# Glycine max LOC100301903, Oleosin [C3VHQ8]

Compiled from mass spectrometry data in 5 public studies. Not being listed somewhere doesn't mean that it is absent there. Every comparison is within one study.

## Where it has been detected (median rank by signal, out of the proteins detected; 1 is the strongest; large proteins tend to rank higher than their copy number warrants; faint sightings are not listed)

- alternative protein food  #39 of 4300 (1 study)
- seed  #44 of 1800 (2 studies, 39 to 48)
- tofu  #46 of 1300 (1 study)
- tempeh (microbial community with Glycine max)  #93 of 1100 (1 study)
- radicle  #1100 of 3100 (1 study)
- miso (microbial community with Glycine max)  #700 of 1200 (1 study)

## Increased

- radicles of germinating soybean seeds | 50 mM CaCl2 vs water | 3.3x (n=3)